## Caenorhabditis elegans mog-4 (Probable pre-mRNA-splicing factor ATP-dependent RNA helicase mog-4) [O45244]

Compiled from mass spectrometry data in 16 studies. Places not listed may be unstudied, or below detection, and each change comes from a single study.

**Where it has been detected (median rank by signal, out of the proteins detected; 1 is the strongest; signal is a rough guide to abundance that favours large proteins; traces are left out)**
• young adult  #2300 of 5200 (2 studies, 1700 to 2900)
• whole animal  #2600 of 5500 (2 studies, 2500 to 2700)
• whole organism  #2700 of 4800 (4 studies, 590 to 3400)
• L4 larva  #3300 of 6000 (1 study)
• whole body  #3700 of 5800 (2 studies, 3200 to 4300)

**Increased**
• day 6 vs day 0, wild type [insoluble protein aggregates from Caenorhabditis elegans]: 1.9× (n=3)
• day 15 vs day 1 of adulthood, wild type [whole adult C. elegans worms]: 2.2× (n=4)

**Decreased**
• added Hsp17 vs no added chaperone [soluble fraction of lysate from non-synchronized hsp-17 deletion Caenorhabditis elegans heated at 37 °C]: 1.5× (n=4)

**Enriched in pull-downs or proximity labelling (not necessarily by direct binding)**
• MSTR-1::TurboID pull-down vs wild-type N2 (no TurboID) [streptavidin pull-downs from L4-stage Caenorhabditis elegans worms grown on OP50 with biotin at 25 C]: quantified only in MSTR-1 TurboID (n=3)
• DAF-16::TurboID pull-down in daf-2(e1370) vs control line pull-down [streptavidin pull-downs of biotinylated proteins from whole Caenorhabditis elegans animals]: 37× (n=3)

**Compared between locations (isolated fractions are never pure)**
• gonad vs intestine, tissue pooled from five worms [Caenorhabditis elegans]: 12× higher (n=4)